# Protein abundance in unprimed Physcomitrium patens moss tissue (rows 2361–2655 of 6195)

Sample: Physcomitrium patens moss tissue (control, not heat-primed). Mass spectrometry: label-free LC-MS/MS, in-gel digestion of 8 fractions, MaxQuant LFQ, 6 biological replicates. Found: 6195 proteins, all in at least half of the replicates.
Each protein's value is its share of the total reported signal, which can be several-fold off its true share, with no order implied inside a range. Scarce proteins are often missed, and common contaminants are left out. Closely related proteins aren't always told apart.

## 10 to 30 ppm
- ArfA11 Arf1_5/ArfA-family small GTPase from Physcomitrium patens
- chlB Light-independent protochlorophyllide reductase subunit B from Physcomitrium patens
- EFTS Elongation factor Ts, mitochondrial from Physcomitrium patens
- GTC1501 FACT complex subunit from Physcomitrella patens
- MSCL14 MscS-Like mechanosensitive ion channel MSCL14 from Physcomitrella patens
- pca1 Calcium-transporting ATPase from Physcomitrium patens
- PFP-BETA Pyrophosphate--fructose 6-phosphate 1-phosphotransferase subunit beta from Physcomitrella patens
- PHYPADRAFT_101295 Expansin from Physcomitrium patens
- PHYPADRAFT_104545 BTB domain-containing protein from Physcomitrium patens
- PHYPADRAFT_104757 Nuclear cap-binding protein subunit 1 from Physcomitrium patens
- PHYPADRAFT_104959 Predicted protein from Physcomitrella patens
- PHYPADRAFT_105165 Uncharacterized protein from Physcomitrella patens
- PHYPADRAFT_105345 Uncharacterized protein from Physcomitrium patens
- PHYPADRAFT_107070 Predicted protein from Physcomitrella patens
- PHYPADRAFT_107108 Predicted protein from Physcomitrella patens
- PHYPADRAFT_108098 Trafficking protein particle complex subunit from Physcomitrium patens
- PHYPADRAFT_108109 Predicted protein from Physcomitrella patens
- PHYPADRAFT_108240 Plastid ribosomal protein S21 from Physcomitrium patens
- PHYPADRAFT_108581 Fe2OG dioxygenase domain-containing protein from Physcomitrium patens
- PHYPADRAFT_109429 Damage-control phosphatase ARMT1-like metal-binding domain-containing protein from Physcomitrium patens
- PHYPADRAFT_110049 UBC core domain-containing protein from Physcomitrium patens
- PHYPADRAFT_110052 Acyl carrier protein from Physcomitrium patens
- PHYPADRAFT_110076 Peroxin-3 from Physcomitrium patens
- PHYPADRAFT_110231 DUF952 domain-containing protein from Physcomitrium patens
- PHYPADRAFT_110284 Gfo/Idh/MocA-like oxidoreductase N-terminal domain-containing protein from Physcomitrium patens
- PHYPADRAFT_110540 Probable acetate kinase from Physcomitrium patens
- PHYPADRAFT_110600 Signal peptidase complex subunit 3 from Physcomitrium patens
- PHYPADRAFT_110734 Uncharacterized protein from Physcomitrella patens
- PHYPADRAFT_110754 Uncharacterized protein from Physcomitrella patens
- PHYPADRAFT_110983 UDP-glucose 4-epimerase from Physcomitrium patens
- PHYPADRAFT_111073 Uncharacterized protein from Physcomitrella patens
- PHYPADRAFT_111190 phosphopyruvate hydratase from Physcomitrium patens
- PHYPADRAFT_111691 Predicted protein from Physcomitrella patens
- PHYPADRAFT_112471 Proteasome subunit alpha type from Physcomitrium patens
- PHYPADRAFT_115029 RRM domain-containing protein from Physcomitrium patens
- PHYPADRAFT_116068 Predicted protein from Physcomitrella patens
- PHYPADRAFT_116952 Predicted protein from Physcomitrella patens
- PHYPADRAFT_117541 Predicted protein from Physcomitrella patens
- PHYPADRAFT_117942 Predicted protein from Physcomitrella patens
- PHYPADRAFT_117969 Predicted protein from Physcomitrella patens
- PHYPADRAFT_118138 Predicted protein from Physcomitrella patens
- PHYPADRAFT_119347 Uncharacterized protein from Physcomitrella patens
- PHYPADRAFT_119769 Uncharacterized protein from Physcomitrella patens
- PHYPADRAFT_119944 Predicted protein from Physcomitrella patens
- PHYPADRAFT_120050 Glucose-6-phosphate 1-dehydrogenase from Physcomitrella patens
- PHYPADRAFT_120782 Predicted protein from Physcomitrella patens
- PHYPADRAFT_121610 Predicted protein from Physcomitrella patens
- PHYPADRAFT_121938 Peptide deformylase from Physcomitrella patens
- PHYPADRAFT_121944 Ferrochelatase from Physcomitrella patens
- PHYPADRAFT_121955 Predicted protein from Physcomitrella patens
- PHYPADRAFT_122336 Chalcone synthase from Physcomitrium patens
- PHYPADRAFT_124122 Predicted protein from Physcomitrella patens
- PHYPADRAFT_124217 Predicted protein from Physcomitrella patens
- PHYPADRAFT_124889 Predicted protein from Physcomitrella patens
- PHYPADRAFT_124962 Predicted protein from Physcomitrella patens
- PHYPADRAFT_125225 Predicted protein from Physcomitrella patens
- PHYPADRAFT_127200 Predicted protein from Physcomitrella patens
- PHYPADRAFT_127785 Predicted protein from Physcomitrella patens
- PHYPADRAFT_129823 Predicted protein from Physcomitrella patens
- PHYPADRAFT_130367 Predicted protein from Physcomitrella patens
- PHYPADRAFT_130534 Predicted protein from Physcomitrella patens
- PHYPADRAFT_130718 Predicted protein from Physcomitrella patens
- PHYPADRAFT_131194 Predicted protein from Physcomitrella patens
- PHYPADRAFT_131396 Predicted protein from Physcomitrella patens
- PHYPADRAFT_131651 MHD domain-containing protein from Physcomitrium patens
- PHYPADRAFT_132121 Predicted protein from Physcomitrella patens
- PHYPADRAFT_132440 Predicted protein from Physcomitrella patens
- PHYPADRAFT_132965 Predicted protein from Physcomitrella patens
- PHYPADRAFT_133109 Predicted protein from Physcomitrella patens
- PHYPADRAFT_133638 COP9 signalosome complex subunit 2 from Physcomitrium patens
- PHYPADRAFT_133675 Predicted protein from Physcomitrella patens
- PHYPADRAFT_134169 Predicted protein from Physcomitrella patens
- PHYPADRAFT_134604 Predicted protein from Physcomitrella patens
- PHYPADRAFT_134753 Predicted protein from Physcomitrella patens
- PHYPADRAFT_135395 Predicted protein from Physcomitrella patens
- PHYPADRAFT_136516 Dihydrolipoamide acetyltransferase component of pyruvate dehydrogenase complex from Physcomitrella patens
- PHYPADRAFT_136959 Predicted protein from Physcomitrella patens
- PHYPADRAFT_138140 Predicted protein from Physcomitrella patens
- PHYPADRAFT_138795 Predicted protein from Physcomitrella patens
- PHYPADRAFT_139763 Predicted protein from Physcomitrella patens
- PHYPADRAFT_140062 Predicted protein from Physcomitrella patens
- PHYPADRAFT_140064 Predicted protein from Physcomitrella patens
- PHYPADRAFT_140151 Citrate synthase from Physcomitrella patens
- PHYPADRAFT_140302 1-acyl-sn-glycerol-3-phosphate acyltransferase from Physcomitrella patens
- PHYPADRAFT_140355 Predicted protein from Physcomitrella patens
- PHYPADRAFT_141208 Predicted protein from Physcomitrella patens
- PHYPADRAFT_141382 Predicted protein from Physcomitrella patens
- PHYPADRAFT_141723 Predicted protein from Physcomitrella patens
- PHYPADRAFT_142424 Predicted protein from Physcomitrella patens
- PHYPADRAFT_142580 Predicted protein from Physcomitrella patens
- PHYPADRAFT_142629 Predicted protein from Physcomitrella patens
- PHYPADRAFT_143822 Predicted protein from Physcomitrella patens
- PHYPADRAFT_146270 Predicted protein from Physcomitrella patens
- PHYPADRAFT_146321 Predicted protein from Physcomitrella patens
- PHYPADRAFT_146390 Predicted protein from Physcomitrella patens
- PHYPADRAFT_147255 Predicted protein from Physcomitrella patens
- PHYPADRAFT_148110 Predicted protein from Physcomitrella patens
- PHYPADRAFT_149757 Predicted protein from Physcomitrella patens
- PHYPADRAFT_154010 Predicted protein from Physcomitrella patens
- PHYPADRAFT_154825 Predicted protein from Physcomitrella patens
- PHYPADRAFT_155267 Large ribosomal subunit protein eL22 from Physcomitrium patens
- PHYPADRAFT_15562 Predicted protein from Physcomitrella patens
- PHYPADRAFT_157274 Carboxypeptidase from Physcomitrium patens
- PHYPADRAFT_158636 Predicted protein from Physcomitrella patens
- PHYPADRAFT_158959 Protein groES from Physcomitrium patens
- PHYPADRAFT_15908 Predicted protein from Physcomitrella patens
- PHYPADRAFT_15980 Predicted protein from Physcomitrella patens
- PHYPADRAFT_160402 Ubiquitin-like domain-containing protein from Physcomitrium patens
- PHYPADRAFT_160914 Uncharacterized protein from Physcomitrium patens
- PHYPADRAFT_161313 Predicted protein from Physcomitrella patens
- PHYPADRAFT_161370 Methylenetetrahydrofolate reductase from Physcomitrium patens
- PHYPADRAFT_161490 (S)-2-hydroxy-acid oxidase from Physcomitrium patens
- PHYPADRAFT_161852 Cyclin-dependent kinases regulatory subunit from Physcomitrium patens
- PHYPADRAFT_161931 Agmatine deiminase from Physcomitrium patens
- PHYPADRAFT_162153 Predicted protein from Physcomitrella patens
- PHYPADRAFT_162328 Predicted protein from Physcomitrella patens
- PHYPADRAFT_162638 Phytanoyl-CoA dioxygenase from Physcomitrium patens
- PHYPADRAFT_162641 Predicted protein from Physcomitrella patens
- PHYPADRAFT_162677 Predicted protein from Physcomitrella patens
- PHYPADRAFT_164260 Predicted protein from Physcomitrella patens
- PHYPADRAFT_164439 Predicted protein from Physcomitrella patens
- PHYPADRAFT_165144 Protein-ribulosamine 3-kinase, chloroplastic from Physcomitrium patens
- PHYPADRAFT_166067 Predicted protein from Physcomitrella patens
- PHYPADRAFT_166210 Predicted protein from Physcomitrella patens
- PHYPADRAFT_167210 Geranylgeranyl transferase type-2 subunit alpha from Physcomitrium patens
- PHYPADRAFT_167283 Predicted protein from Physcomitrella patens
- PHYPADRAFT_167311 RRM domain-containing protein from Physcomitrium patens
- PHYPADRAFT_167425 Signal peptidase I from Physcomitrium patens
- PHYPADRAFT_167591 Predicted protein from Physcomitrella patens
- PHYPADRAFT_168182 Uncharacterized protein from Physcomitrium patens
- PHYPADRAFT_168849 Single-stranded DNA-binding protein from Physcomitrium patens
- PHYPADRAFT_168871 Uncharacterized protein from Physcomitrium patens
- PHYPADRAFT_169039 Uncharacterized protein from Physcomitrium patens
- PHYPADRAFT_170118 Uncharacterized protein from Physcomitrium patens
- PHYPADRAFT_170651 Uncharacterized protein from Physcomitrium patens
- PHYPADRAFT_170661 Enoyl reductase (ER) domain-containing protein from Physcomitrium patens
- PHYPADRAFT_17080 ATP-dependent Clp protease proteolytic subunit from Physcomitrella patens
- PHYPADRAFT_170806 Uncharacterized protein from Physcomitrium patens
- PHYPADRAFT_170820 AP2/ERF domain-containing protein from Physcomitrium patens
- PHYPADRAFT_171225 Uncharacterized protein from Physcomitrium patens
- PHYPADRAFT_172374 Predicted protein from Physcomitrella patens
- PHYPADRAFT_172539 Glabrous enhancer-binding protein-like DBD domain-containing protein from Physcomitrium patens
- PHYPADRAFT_172687 Predicted protein from Physcomitrella patens
- PHYPADRAFT_172983 Large ribosomal subunit protein uL15/eL18 domain-containing protein from Physcomitrium patens
- PHYPADRAFT_173274 Pirin N-terminal domain-containing protein from Physcomitrium patens
- PHYPADRAFT_173465 Inositol-1-monophosphatase from Physcomitrium patens
- PHYPADRAFT_173800 Glycylpeptide N-tetradecanoyltransferase from Physcomitrella patens
- PHYPADRAFT_174095 26S proteasome non-ATPase regulatory subunit 2 homolog from Physcomitrium patens
- PHYPADRAFT_175333 Predicted protein from Physcomitrella patens
- PHYPADRAFT_176961 Phenylalanine ammonia-lyase from Physcomitrella patens
- PHYPADRAFT_177431 Predicted protein from Physcomitrella patens
- PHYPADRAFT_177616 Predicted protein from Physcomitrella patens
- PHYPADRAFT_178013 PCI domain-containing protein from Physcomitrium patens
- PHYPADRAFT_17808 Predicted protein from Physcomitrella patens
- PHYPADRAFT_178211 Inositol polyphosphate multikinase from Physcomitrium patens
- PHYPADRAFT_179257 COP9 signalosome complex subunit 6 from Physcomitrium patens
- PHYPADRAFT_179426 Uncharacterized protein from Physcomitrium patens
- PHYPADRAFT_180241 Predicted protein from Physcomitrella patens
- PHYPADRAFT_180265 PITH domain-containing protein from Physcomitrium patens
- PHYPADRAFT_181185 Protein kinase domain-containing protein from Physcomitrium patens
- PHYPADRAFT_181672 Ferritin from Physcomitrium patens
- PHYPADRAFT_181792 N-acetyltransferase domain-containing protein from Physcomitrium patens
- PHYPADRAFT_182345 O-methyltransferase domain-containing protein from Physcomitrium patens
- PHYPADRAFT_182655 Uncharacterized protein from Physcomitrella patens
- PHYPADRAFT_184719 Glucose-1-phosphate adenylyltransferase from Physcomitrium patens
- PHYPADRAFT_186212 Predicted protein from Physcomitrella patens
- PHYPADRAFT_187205 Tyrosine decarboxylase from Physcomitrium patens
- PHYPADRAFT_187673 Predicted protein from Physcomitrella patens
- PHYPADRAFT_187748 Predicted protein from Physcomitrella patens
- PHYPADRAFT_188044 Glycine cleavage system H protein from Physcomitrium patens
- PHYPADRAFT_188128 Proline iminopeptidase from Physcomitrium patens
- PHYPADRAFT_189803 Transmembrane 9 superfamily member from Physcomitrella patens
- PHYPADRAFT_189942 Predicted protein from Physcomitrella patens
- PHYPADRAFT_190448 Predicted protein from Physcomitrella patens
- PHYPADRAFT_191377 Uncharacterized protein from Physcomitrium patens
- PHYPADRAFT_192587 SH3 domain-containing protein from Physcomitrium patens
- PHYPADRAFT_192625 Uncharacterized protein from Physcomitrium patens
- PHYPADRAFT_192641 KOW domain-containing protein from Physcomitrium patens
- PHYPADRAFT_193055 Transmembrane 9 superfamily member from Physcomitrium patens
- PHYPADRAFT_193663 Pyruvate dehydrogenase E1 component subunit alpha from Physcomitrium patens
- PHYPADRAFT_193847 Electron transfer flavoprotein subunit alpha from Physcomitrium patens
- PHYPADRAFT_193876 Uncharacterized protein from Physcomitrium patens
- PHYPADRAFT_194301 Ubiquinol oxidase from Physcomitrella patens
- PHYPADRAFT_194733 CRAL-TRIO domain-containing protein from Physcomitrium patens
- PHYPADRAFT_195569 Ubiquitin-fold modifier-conjugating enzyme 1 from Physcomitrium patens
- PHYPADRAFT_196442 Predicted protein from Physcomitrella patens
- PHYPADRAFT_196452 Signal recognition particle 14 kDa protein from Physcomitrium patens
- PHYPADRAFT_196700 PCI domain-containing protein from Physcomitrium patens
- PHYPADRAFT_196704 Signal recognition particle subunit SRP68 from Physcomitrium patens
- PHYPADRAFT_197976 Predicted protein from Physcomitrella patens
- PHYPADRAFT_198648 Predicted protein from Physcomitrella patens
- PHYPADRAFT_199069 Reticulon-like protein from Physcomitrium patens
- PHYPADRAFT_199215 Replication protein A C-terminal domain-containing protein from Physcomitrium patens
- PHYPADRAFT_199606 Predicted protein from Physcomitrella patens
- PHYPADRAFT_200115 dolichyl-diphosphooligosaccharide--protein glycotransferase from Physcomitrium patens
- PHYPADRAFT_200891 Predicted protein from Physcomitrella patens
- PHYPADRAFT_201214 Predicted protein from Physcomitrium patens
- PHYPADRAFT_203561 Electron transfer flavoprotein subunit beta from Physcomitrium patens
- PHYPADRAFT_204046 Coatomer subunit delta from Physcomitrium patens
- PHYPADRAFT_204256 Superoxide dismutase copper chaperone from Physcomitrium patens
- PHYPADRAFT_204526 4-hydroxyphenylpyruvate dioxygenase from Physcomitrium patens
- PHYPADRAFT_204779 Replication factor A protein 3 from Physcomitrium patens
- PHYPADRAFT_205598 60S ribosomal protein L31 from Physcomitrium patens
- PHYPADRAFT_206681 ATPase ASNA1 homolog from Physcomitrium patens
- PHYPADRAFT_207807 GRAM domain-containing protein from Physcomitrium patens
- PHYPADRAFT_208212 BING4 C-terminal domain-containing protein from Physcomitrium patens
- PHYPADRAFT_208374 Predicted protein from Physcomitrella patens
- PHYPADRAFT_209130 V-type proton ATPase subunit H from Physcomitrium patens
- PHYPADRAFT_209451 MHD domain-containing protein from Physcomitrium patens
- PHYPADRAFT_209899 Peptidase C1A papain C-terminal domain-containing protein from Physcomitrium patens
- PHYPADRAFT_210293 phosphoenolpyruvate carboxykinase (ATP) from Physcomitrium patens
- PHYPADRAFT_210989 H/ACA ribonucleoprotein complex subunit 2 from Physcomitrium patens
- PHYPADRAFT_21434 Predicted protein from Physcomitrella patens
- PHYPADRAFT_215465 PX domain-containing protein from Physcomitrium patens
- PHYPADRAFT_215579 At4g15545-like C-terminal domain-containing protein from Physcomitrium patens
- PHYPADRAFT_215726 Predicted protein from Physcomitrella patens
- PHYPADRAFT_216017 COP9 signalosome complex subunit 3 from Physcomitrium patens
- PHYPADRAFT_216740 Steroid 5-alpha reductase C-terminal domain-containing protein from Physcomitrium patens
- PHYPADRAFT_216994 glycerol-3-phosphate 1-O-acyltransferase from Physcomitrium patens
- PHYPADRAFT_217616 Exocyst complex component from Physcomitrium patens
- PHYPADRAFT_218909 Importin subunit alpha from Physcomitrella patens
- PHYPADRAFT_220336 Translocon-associated protein subunit alpha from Physcomitrium patens
- PHYPADRAFT_220437 Eukaryotic translation initiation factor 2A from Physcomitrium patens
- PHYPADRAFT_220543 4-hydroxy-4-methyl-2-oxoglutarate aldolase from Physcomitrium patens
- PHYPADRAFT_223663 inositol-3-phosphate synthase from Physcomitrium patens
- PHYPADRAFT_224626 Predicted protein from Physcomitrella patens
- PHYPADRAFT_225301 GOLD domain-containing protein from Physcomitrium patens
- PHYPADRAFT_226377 Serine/threonine-protein phosphatase from Physcomitrium patens
- PHYPADRAFT_227402 Fe-S cluster assembly factor HCF101, chloroplastic from Physcomitrium patens
- PHYPADRAFT_227829 Clathrin heavy chain from Physcomitrium patens
- PHYPADRAFT_227917 Xylulose kinase from Physcomitrium patens
- PHYPADRAFT_228100 Predicted protein from Physcomitrium patens
- PHYPADRAFT_228361 Predicted protein from Physcomitrella patens
- PHYPADRAFT_229194 Predicted protein from Physcomitrella patens
- PHYPADRAFT_229479 Predicted protein from Physcomitrella patens
- PHYPADRAFT_232701 Predicted protein from Physcomitrella patens
- PHYPADRAFT_233071 Predicted protein from Physcomitrella patens
- PHYPADRAFT_233228 Glucose-6-phosphate 1-dehydrogenase from Physcomitrella patens
- PHYPADRAFT_233355 Predicted protein from Physcomitrella patens
- PHYPADRAFT_233534 Uncharacterized protein from Physcomitrium patens
- PHYPADRAFT_233661 40S ribosomal protein S3a from Physcomitrium patens
- PHYPADRAFT_234231 Predicted protein from Physcomitrella patens
- PHYPADRAFT_26445 Predicted protein from Physcomitrella patens
- PHYPADRAFT_26510 Superoxide dismutase from Physcomitrella patens
- PHYPADRAFT_31787 Predicted protein from Physcomitrella patens
- PHYPADRAFT_31956 Predicted protein from Physcomitrella patens
- PHYPADRAFT_32593 Predicted protein from Physcomitrella patens
- PHYPADRAFT_36810 Predicted protein from Physcomitrella patens
- PHYPADRAFT_37589 Predicted protein from Physcomitrella patens
- PHYPADRAFT_40855 Predicted protein from Physcomitrella patens
- PHYPADRAFT_43419 Predicted protein from Physcomitrella patens
- PHYPADRAFT_44265 Predicted protein from Physcomitrella patens
- PHYPADRAFT_46129 Predicted protein from Physcomitrella patens
- PHYPADRAFT_48298 Predicted protein from Physcomitrella patens
- PHYPADRAFT_48732 Predicted protein from Physcomitrella patens
- PHYPADRAFT_48937 Predicted protein from Physcomitrella patens
- PHYPADRAFT_49071 Predicted protein from Physcomitrella patens
- PHYPADRAFT_55996 NADH-ubiquinone reductase complex 1 MLRQ subunit from Physcomitrium patens
- PHYPADRAFT_56938 Predicted protein from Physcomitrella patens
- PHYPADRAFT_57410 Predicted protein from Physcomitrella patens
- PHYPADRAFT_58415 Predicted protein from Physcomitrella patens
- PHYPADRAFT_58978 Eukaryotic translation initiation factor 3 subunit B from Physcomitrella patens
- PHYPADRAFT_59853 Predicted protein from Physcomitrella patens
- PHYPADRAFT_60623 Mo25-like protein from Physcomitrium patens
- PHYPADRAFT_63624 Chlorophyll a-b binding protein, chloroplastic from Physcomitrium patens
- PHYPADRAFT_64203 Predicted protein from Physcomitrella patens
- PHYPADRAFT_65214 Predicted protein from Physcomitrella patens
- PHYPADRAFT_67713 Glycosyltransferase from Physcomitrium patens
- PHYPADRAFT_70715 Dihydroorotate dehydrogenase (quinone), mitochondrial from Physcomitrella patens
- PHYPADRAFT_71493 Predicted protein from Physcomitrella patens
- PHYPADRAFT_73559 Predicted protein from Physcomitrella patens
- PHYPADRAFT_74110 Predicted protein from Physcomitrella patens
- PHYPADRAFT_75595 Predicted protein from Physcomitrella patens
- PHYPADRAFT_76949 Predicted protein from Physcomitrella patens
- PHYPADRAFT_78674 Transmembrane 9 superfamily member from Physcomitrella patens
- PHYPADRAFT_78808 Predicted protein from Physcomitrella patens
- PHYPADRAFT_87812 Dynamin-related GTPase from Physcomitrium patens
- PHYPADRAFT_88821 Ferredoxin--NADP reductase from Physcomitrella patens
- PHYPADRAFT_88846 Glucose-1-phosphate adenylyltransferase from Physcomitrella patens
- PHYPADRAFT_89385 Dolichol-phosphate mannosyltransferase subunit 1 from Physcomitrium patens
- PHYPADRAFT_94302 Predicted protein from Physcomitrella patens
- PHYPADRAFT_94970 Predicted protein from Physcomitrella patens
- PHYPADRAFT_96917 Predicted protein from Physcomitrella patens
- PHYPADRAFT_97425 Predicted protein from Physcomitrella patens
- PHYPADRAFT_97881 Predicted protein from Physcomitrella patens
- PHYPADRAFT_99204 Predicted protein from Physcomitrella patens
- PHYPADRAFT_99786 Acetyl-coenzyme A synthetase from Physcomitrella patens
- ppabcb13 ATP-binding cassette transporter, subfamily B, member 13, group MDR/PGP protein PpABCB13 from Physcomitrella patens
- ppabcf5 ATP-binding cassette transporter, subfamily F, member 5 protein PpABCF5 from Physcomitrium patens
- ppabcf7 ATP-binding cassette transporter, subfamily F, member 7 protein PpABCF7 from Physcomitrella patens
- ppabcg21 ATP-binding cassette transporter, subfamily G, member 21, group PDR protein PpABCG21 from Physcomitrella patens
- RabH12 Rab6/RabH-family small GTPase from Physcomitrium patens
- rpoC2 DNA-directed RNA polymerase subunit beta'' from Physcomitrium patens
- SFT1 Qc-SNARE, plant SFT1-family from Physcomitrium patens
- ubq1 Putative polyubiquitin from Physcomitrium patens